# Small molecules in a mycelial extract of Streptomyces nojiriensis JCM 3382

Streptomyces nojiriensis JCM 3382 is a soil actinomycete known for producing the azasugar nojirimycin; this study also found its reduced form 1-deoxynojirimycin, and both are alpha-glucosidase inhibitors. It also makes the antibiotics tambromycins, setomimycin and linearmycins. The strain was grown for a week in a yeast extract and malt medium, and the harvested cell pellet was extracted with aqueous acetone. The extract was analysed by hydrophilic interaction LC-MS/MS in positive mode, and compounds were named by matching fragment spectra to reference libraries.

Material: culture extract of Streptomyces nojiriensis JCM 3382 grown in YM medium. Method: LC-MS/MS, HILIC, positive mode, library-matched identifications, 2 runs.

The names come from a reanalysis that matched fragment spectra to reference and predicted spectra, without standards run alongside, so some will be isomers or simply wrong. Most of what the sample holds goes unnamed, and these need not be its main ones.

- Citrulline | identified in 2 of 2 runs
- gamma-Glutamylmethionine | identified in 2 of 2 runs
- N,N'-Diacetylputrescine | identified in 2 of 2 runs
- N-Acetylmuramic acid | identified in 2 of 2 runs
- Valylproline | identified in 2 of 2 runs
- N,N'-Diacetylcadaverine | identified in 1 of 2 runs
- Pipecolic acid | identified in 1 of 2 runs
- pyroGlu-Pro | identified in 1 of 2 runs
- Urocanic acid | identified in 1 of 2 runs
- Valylphenylalanine | identified in 1 of 2 runs

Most matches are primary metabolites: amino acids such as citrulline and pipecolic acid, short dipeptides, and the acetylated polyamines N,N'-diacetylputrescine and N,N'-diacetylcadaverine. N-acetylmuramic acid is a building block of the bacterial cell wall. The medium contains yeast extract and malt, so some compounds, such as the dipeptides, may come partly from the medium.